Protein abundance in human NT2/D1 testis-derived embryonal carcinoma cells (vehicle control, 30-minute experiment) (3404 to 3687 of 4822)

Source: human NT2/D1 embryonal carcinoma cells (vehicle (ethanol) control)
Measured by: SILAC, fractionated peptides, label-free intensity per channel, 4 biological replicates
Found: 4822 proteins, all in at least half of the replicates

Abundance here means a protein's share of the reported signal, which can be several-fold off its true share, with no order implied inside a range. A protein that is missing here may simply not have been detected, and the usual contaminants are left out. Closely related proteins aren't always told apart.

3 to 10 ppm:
Gene name	Accession	Description
ABCG2	Q9UNQ0	Broad substrate specificity ATP-binding cassette transporter ABCG2
ACOT1/BICC1	Q86TX2	Acyl-coenzyme A thioesterase 1
ACOT8	O14734	Acyl-coenzyme A thioesterase 8
AGPAT1	Q99943	1-acyl-sn-glycerol-3-phosphate acyltransferase alpha
AKAP8L	Q9ULX6	A-kinase anchor protein 8-like
AKT2	P31751	RAC-beta serine/threonine-protein kinase
ARHGEF10	O15013	Rho guanine nucleotide exchange factor 10
ARMCX1	Q9P291	Armadillo repeat-containing X-linked protein 1
ARMCX2	Q7L311	Armadillo repeat-containing X-linked protein 2
ASCC3	Q8N3C0	Activating signal cointegrator 1 complex subunit 3
ASCL5	Q7RTU5	Achaete-scute homolog 5
ATE1	O95260	Arginyl-tRNA--protein transferase 1
ATN1	P54259	Atrophin-1
ATR	Q13535	Serine/threonine-protein kinase ATR
BACC1	Q8IXM2	BPTF-associated chromatin complex component 1
BICD2	Q8TD16	Protein bicaudal D homolog 2
BIRC5	O15392	Baculoviral IAP repeat-containing protein 5
BPHL	Q86WA6	Serine hydrolase BPHL
BPNT2	Q9NX62	Golgi-resident adenosine 3',5'-bisphosphate 3'-phosphatase
BRD7	Q9NPI1	Bromodomain-containing protein 7
BSDC1	Q9NW68	BSD domain-containing protein 1
C3orf38	Q5JPI3	Uncharacterized protein C3orf38
CAPN7	Q9Y6W3	Calpain-7
CCDC22	O60826	Coiled-coil domain-containing protein 22
CCDC88C	Q9P219	Protein Daple
CD63	P08962	CD63 antigen
CDCA5	Q96FF9	Sororin
CDH1	P12830	Cadherin-1
CDIPT	O14735	CDP-diacylglycerol--inositol 3-phosphatidyltransferase
CDK6	Q00534	Cyclin-dependent kinase 6
CDK7	P50613	Cyclin-dependent kinase 7
CECR2	Q9BXF3	Chromatin remodeling regulator CECR2
CEP85	Q6P2H3	Centrosomal protein of 85 kDa
CERS4	Q9HA82	Ceramide synthase 4
CFL2	Q9Y281	Cofilin-2
CHAF1A	Q13111	Chromatin assembly factor 1 subunit A
CHCHD4	Q8N4Q1	Mitochondrial intermembrane space import and assembly protein 40
CHKA	P35790	Choline kinase alpha
CLDN10	P78369	Claudin-10
CLIP2	Q9UDT6	CAP-Gly domain-containing linker protein 2
CLK2	P49760	Dual specificity protein kinase CLK2
CLPTM1	O96005	Putative lipid scramblase CLPTM1
CLPTM1L	Q96KA5	Lipid scramblase CLPTM1L
CMC1	Q7Z7K0	COX assembly mitochondrial protein homolog
CMTM1	Q8IZ96	CKLF-like MARVEL transmembrane domain-containing protein 1
COIL	P38432	Coilin
COL4A1/COL4A5	P02462	Collagen alpha-1(IV) chain
COL6A1	P12109	Collagen alpha-1(VI) chain
CT55	Q8WUE5	Cancer/testis antigen 55
CTNNAL1	Q9UBT7	Alpha-catulin
CYBA	P13498	Cytochrome b-245 light chain
CYP4Z2P/EN2	Q8N1L4	Putative inactive cytochrome P450 family member 4Z2
CYTH2	Q99418	Cytohesin-2
DAPK3	O43293	Death-associated protein kinase 3
DCAF1	Q9Y4B6	DDB1- and CUL4-associated factor 1
DCTD	P32321	Deoxycytidylate deaminase
DCTN3	O75935	Dynactin subunit 3
DDX11L8/DDX11/DDX12P	A8MPP1	Putative ATP-dependent DNA helicase DDX11-like protein 8
DDX28	Q9NUL7	Probable ATP-dependent RNA helicase DDX28
DPH6	Q7L8W6	Diphthine--ammonia ligase
DPYSL4	O14531	Dihydropyrimidinase-related protein 4
DRG2	P55039	Developmentally-regulated GTP-binding protein 2
DTL	Q9NZJ0	Denticleless protein homolog
ECD	O95905	Protein ecdysoneless homolog
EHBP1	Q8NDI1	EH domain-binding protein 1
EHD3	Q9NZN3	EH domain-containing protein 3
EIF4EBP2	Q13542	Eukaryotic translation initiation factor 4E-binding protein 2
EP400	Q96L91	E1A-binding protein p400
EPB41L1	Q9H4G0	Band 4.1-like protein 1
ERGIC2	Q96RQ1	Endoplasmic reticulum-Golgi intermediate compartment protein 2
ERI1	Q8IV48	3'-5' exoribonuclease 1
ERI3	O43414	ERI1 exoribonuclease 3
EXOC2	Q96KP1	Exocyst complex component 2
EXT2	Q93063	Exostosin-2
FAM107B	Q9H098	Protein FAM107B
FAM20B	O75063	Glycosaminoglycan xylosylkinase
FAM83D	Q9H4H8	Protein FAM83D
FCMR	O60667	Immunoglobulin mu Fc receptor
FGFR1	P11362	Fibroblast growth factor receptor 1
FHIP1B	Q8N612	FHF complex subunit HOOK-interacting protein 1B
FIBIN	Q8TAL6	Fin bud initiation factor homolog
FTH1	P02794	Ferritin heavy chain
GAGE12F/GAGE12G	P0CL80	G antigen 12F
GCC2	Q8IWJ2	GRIP and coiled-coil domain-containing protein 2
GDAP1	Q8TB36	Ganglioside-induced differentiation-associated protein 1
GEMIN6	Q8WXD5	Gem-associated protein 6
GINS2	Q9Y248	DNA replication complex GINS protein PSF2
GIT2	Q14161	ARF GTPase-activating protein GIT2
GNA13	Q14344	Guanine nucleotide-binding protein subunit alpha-13
GNAO1	P09471	Guanine nucleotide-binding protein G(o) subunit alpha
GNPAT	O15228	Dihydroxyacetone phosphate acyltransferase
GOLGA2	Q08379	Golgin subfamily A member 2
GOLGA5	Q8TBA6	Golgin subfamily A member 5
GPC1	P35052	Glypican-1
GRK2	P25098	Beta-adrenergic receptor kinase 1
GRK3	P35626	G protein-coupled receptor kinase 3
GSTZ1/KLK8/CBLN4	O43708	Maleylacetoacetate isomerase
GYG1	P46976	Glycogenin-1
HAPSTR1	Q14CZ0	HUWE1-associated protein modifying stress responses 1
HDAC3	O15379	Histone deacetylase 3
HDGFL3	Q9Y3E1	Hepatoma-derived growth factor-related protein 3
HOXB3/GIP	P14651	Homeobox protein Hox-B3
HSPA12A	O43301	Heat shock 70 kDa protein 12A
HUS1	O60921	Checkpoint protein HUS1
ID1	P41134	DNA-binding protein inhibitor ID-1
IFRD1	O00458	Interferon-related developmental regulator 1
IKBKG	Q9Y6K9	NF-kappa-B essential modulator
INTS2	Q9H0H0	Integrator complex subunit 2
INTS7	Q9NVH2	Integrator complex subunit 7
IRGQ	Q8WZA9	Immunity-related GTPase family Q protein
JUND	P17535	Transcription factor JunD
KCTD3	Q9Y597	BTB/POZ domain-containing protein KCTD3
KHDC4	Q7Z7F0	KH homology domain-containing protein 4
KIAA1143	Q96AT1	Uncharacterized protein KIAA1143
KIAA1217	Q5T5P2	Sickle tail protein homolog
KIAA2013	Q8IYS2	Uncharacterized protein KIAA2013
KIN	O60870	DNA/RNA-binding protein KIN17
KLHL42	Q9P2K6	Kelch-like protein 42
LAMA1	P25391	Laminin subunit alpha-1
LIMA1	Q9UHB6	LIM domain and actin-binding protein 1
LLGL2	Q6P1M3	LLGL scribble cell polarity complex component 2
LMAN2L	Q9H0V9	VIP36-like protein
LMF2	Q9BU23	Lipase maturation factor 2
LPIN1	Q14693	Phosphatidate phosphatase LPIN1
LSR	Q86X29	Lipolysis-stimulated lipoprotein receptor
LTV1	Q96GA3	Protein LTV1 homolog
LZTS1	Q9Y250	Leucine zipper putative tumor suppressor 1
MAGED1	Q9Y5V3	Melanoma-associated antigen D1
MAP2K7	O14733	Dual specificity mitogen-activated protein kinase kinase 7
MAPKAPK3	Q16644	MAP kinase-activated protein kinase 3
MCRIP2	Q9BUT9	MAPK regulated corepressor interacting protein 2
MEAK7	Q6P9B6	MTOR-associated protein MEAK7
MED14	O60244	Mediator of RNA polymerase II transcription subunit 14
MED15	Q96RN5	Mediator of RNA polymerase II transcription subunit 15
MED21	Q13503	Mediator of RNA polymerase II transcription subunit 21
MEPCE	Q7L2J0	7SK snRNA methylphosphate capping enzyme
METTL2A	Q96IZ6	tRNA N(3)-cytidine methyltransferase METTL2A
MFN2	O95140	Mitofusin-2
MGRN1	O60291	E3 ubiquitin-protein ligase MGRN1
Mgu	P10746	Uroporphyrinogen-III synthase
MIPEP	Q99797	Mitochondrial intermediate peptidase
MLST8	Q9BVC4	Target of rapamycin complex subunit LST8
MMTAG2	Q9BU76	Multiple myeloma tumor-associated protein 2
MNT	Q99583	Max-binding protein MNT
MON2	Q7Z3U7	Protein MON2 homolog
MPP2	Q14168	MAGUK p55 subfamily member 2
MSH3	P20585	DNA mismatch repair protein Msh3
MUTYH	Q9UIF7	Adenine DNA glycosylase
MYD88	Q99836	Myeloid differentiation primary response protein MyD88
NBAS	A2RRP1	NBAS subunit of NRZ tethering complex
NCAPG2	Q86XI2	Condensin-2 complex subunit G2
NCKIPSD	Q9NZQ3	NCK-interacting protein with SH3 domain
NDUFA11	Q86Y39	NADH dehydrogenase [ubiquinone] 1 alpha subcomplex subunit 11
NDUFAF3	Q9BU61	NADH dehydrogenase [ubiquinone] 1 alpha subcomplex assembly factor 3
NEU1	Q99519	Sialidase-1
NEURL4	Q96JN8	Neuralized-like protein 4
NFATC2IP	Q8NCF5	NFATC2-interacting protein
NGLY1	Q96IV0	Peptide-N(4)-(N-acetyl-beta-glucosaminyl)asparagine amidase
NOL7	Q9UMY1	U3 small nucleolar RNA-associated protein NOL7
NOPCHAP1	Q8N5I9	NOP protein chaperone 1
NSMCE3	Q96MG7	Non-structural maintenance of chromosomes element 3 homolog
NT5C3A	Q9H0P0	Cytosolic 5'-nucleotidase 3A
NUCB2	P80303	Nucleobindin-2
OARD1	Q9Y530	ADP-ribose glycohydrolase OARD1
OBSL1	O75147	Obscurin-like protein 1
OCLN	Q16625	Occludin
OPN3	Q9H1Y3	Opsin-3
ORC1	Q13415	Origin recognition complex subunit 1
OS9	Q13438	Protein OS-9
OTUD7B	Q6GQQ9	OTU domain-containing protein 7B
PALLD/ASB14/TCHP	Q8WX93	Palladin
PAPSS2	O95340	Bifunctional 3'-phosphoadenosine 5'-phosphosulfate synthase 2
PCDH15	Q96QU1	Protocadherin-15
PIAS1	O75925	E3 SUMO-protein ligase PIAS1
PIBF1	Q8WXW3	Progesterone-induced-blocking factor 1
PIGK	Q92643	GPI-anchor transamidase
PIGT	Q969N2	GPI-anchor transamidase component PIGT
PITHD1	Q9GZP4	PITH domain-containing protein 1
PKP2	Q99959	Plakophilin-2
PLPPR2/HTR3E	Q96GM1	Phospholipid phosphatase-related protein type 2
PLXNA1	Q9UIW2	Plexin-A1
POLB	P06746	DNA polymerase beta
POLE2	P56282	DNA polymerase epsilon subunit 2
POLE4	Q9NR33	DNA polymerase epsilon subunit 4
POLR1E	Q9GZS1	DNA-directed RNA polymerase I subunit RPA49
POLR3B	Q9NW08	DNA-directed RNA polymerase III subunit RPC2
PPCS	Q9HAB8	Phosphopantothenate--cysteine ligase
PPOX	P50336	Protoporphyrinogen oxidase
PPP3CB	P16298	Serine/threonine-protein phosphatase 2B catalytic subunit beta isoform
PPP6R2/KLHL5/OR7G2/…	O75170	Serine/threonine-protein phosphatase 6 regulatory subunit 2
PRKAA2	P54646	5'-AMP-activated protein kinase catalytic subunit alpha-2
PRPF39	Q86UA1	Pre-mRNA-processing factor 39
PRRC2B	Q5JSZ5	Protein PRRC2B
PTDSS1	P48651	Phosphatidylserine synthase 1
PWWP2A/SH2B3	Q96N64	PWWP domain-containing protein 2A
QSER1	Q2KHR3	Glutamine and serine-rich protein 1
RAF1	P04049	RAF proto-oncogene serine/threonine-protein kinase
RAI14	Q9P0K7	Ankycorbin
RHOT1	Q8IXI2	Mitochondrial Rho GTPase 1
RNF25	Q96BH1	E3 ubiquitin-protein ligase RNF25
ROCK1	Q13464	Rho-associated protein kinase 1
RPS6KA3	P51812	Ribosomal protein S6 kinase alpha-3
RRAGA/RRAGB	Q7L523	Ras-related GTP-binding protein A
RRM2B	Q7LG56	Ribonucleoside-diphosphate reductase subunit M2 B
RRP15	Q9Y3B9	RRP15-like protein
RUBCNL	Q9H714	Protein associated with UVRAG as autophagy enhancer
RWDD4	Q6NW29	RWD domain-containing protein 4
SARM1	Q6SZW1	NAD(+) hydrolase SARM1
SCARB2	Q14108	Lysosome membrane protein 2
SDC1	P18827	Syndecan-1
SDSL	Q96GA7	Serine dehydratase-like
SEMA4C	Q9C0C4	Semaphorin-4C
SIL1	Q9H173	Nucleotide exchange factor SIL1
SKA3	Q8IX90	Spindle and kinetochore-associated protein 3
SLC29A1	Q99808	Equilibrative nucleoside transporter 1
SLC30A1	Q9Y6M5	Proton-coupled zinc antiporter SLC30A1
SLC38A7	Q9NVC3	Sodium-coupled neutral amino acid transporter 7
SMAP1	Q8IYB5	Stromal membrane-associated protein 1
SMG8	Q8ND04	Nonsense-mediated mRNA decay factor SMG8
SNAP29	O95721	Synaptosomal-associated protein 29
SNF8	Q96H20	Vacuolar-sorting protein SNF8
SOAT1	P35610	Sterol O-acyltransferase 1
SORBS1	Q9BX66	Sorbin and SH3 domain-containing protein 1
SP1	P08047	Transcription factor Sp1
SPAST	Q9UBP0	Spastin
SPDL1	Q96EA4	Protein Spindly
SPECC1L	Q69YQ0	Cytospin-A
SPG21	Q9NZD8	Maspardin
SPRY4	Q9C004	Protein sprouty homolog 4
SRFBP1	Q8NEF9	Serum response factor-binding protein 1
SRSF4	Q08170	Serine/arginine-rich splicing factor 4
SS18L2	Q9UHA2	SS18-like protein 2
STAT2	P52630	Signal transducer and activator of transcription 2
STK38L	Q9Y2H1	Serine/threonine-protein kinase 38-like
STX8	Q9UNK0	Syntaxin-8
SUMF1	Q8NBK3	Formylglycine-generating enzyme
SUN1	O94901	SUN domain-containing protein 1
SVIL	O95425	Supervillin
TACO1	Q9BSH4	Translational activator of cytochrome c oxidase 1
TAF10	Q12962	Transcription initiation factor TFIID subunit 10
TAF6L	Q9Y6J9	TAF6-like RNA polymerase II p300/CBP-associated factor-associated factor 65 kDa subunit 6L
TARBP1	Q13395	tRNA (guanosine(18)-2'-O)-methyltransferase TARBP1
TBC1D24	Q9ULP9	TBC1 domain family member 24
TFAP4	Q01664	Transcription factor AP-4
TMEM132A	Q24JP5	Transmembrane protein 132A
TMEM167A	Q8TBQ9	Protein kish-A
TMEM59	Q9BXS4	Transmembrane protein 59
TNFRSF10B	O14763	Tumor necrosis factor receptor superfamily member 10B
TOLLIP	Q9H0E2	Toll-interacting protein
TOM1	O60784	Target of Myb1 membrane trafficking protein
TPMT	P51580	Thiopurine S-methyltransferase
TPRKB	Q9Y3C4	EKC/KEOPS complex subunit TPRKB
TRABD	Q9H4I3	TraB domain-containing protein
TRIOBP	Q9H2D6	TRIO and F-actin-binding protein
TRIP10	Q15642	Cdc42-interacting protein 4
TRMT11	Q7Z4G4	tRNA (guanine(10)-N(2))-methyltransferase TRMT11
TRMT2A	Q8IZ69	tRNA (uracil-5-)-methyltransferase homolog A
TRMT61A	Q96FX7	tRNA (adenine(58)-N(1))-methyltransferase catalytic subunit TRMT61A
TST	Q16762	Thiosulfate sulfurtransferase
TTI2	Q6NXR4	TELO2-interacting protein 2
UBE2Z	Q9H832	Ubiquitin-conjugating enzyme E2 Z
UBL5	Q9BZL1	Ubiquitin-like protein 5
URM1	Q9BTM9	Ubiquitin-related modifier 1
USP25	Q9UHP3	Ubiquitin carboxyl-terminal hydrolase 25
USP3	Q9Y6I4	Ubiquitin carboxyl-terminal hydrolase 3
UTP15	Q8TED0	U3 small nucleolar RNA-associated protein 15 homolog
UTRN	P46939	Utrophin
UXS1	Q8NBZ7	UDP-glucuronic acid decarboxylase 1
VCAN	P13611	Versican core protein
VPS37B	Q9H9H4	Vacuolar protein sorting-associated protein 37B
WIZ	O95785	Protein Wiz
XIAP	P98170	E3 ubiquitin-protein ligase XIAP
YBEY	P58557	Endoribonuclease YbeY
YIPF6	Q96EC8	Protein YIPF6
YTHDF1	Q9BYJ9	YTH domain-containing family protein 1
ZC3H7A	Q8IWR0	Zinc finger CCCH domain-containing protein 7A
ZC3H7B	Q9UGR2	Zinc finger CCCH domain-containing protein 7B
ZC3H8	Q8N5P1	Zinc finger CCCH domain-containing protein 8
ZFAND6	Q6FIF0	AN1-type zinc finger protein 6
ZFP36L2	P47974	mRNA decay activator protein ZFP36L2
ZNF143	P52747	Zinc finger protein 143
ZNF330	Q9Y3S2	Zinc finger protein 330
ZNF592	Q92610	Zinc finger protein 592
ZNF706	Q9Y5V0	Zinc finger protein 706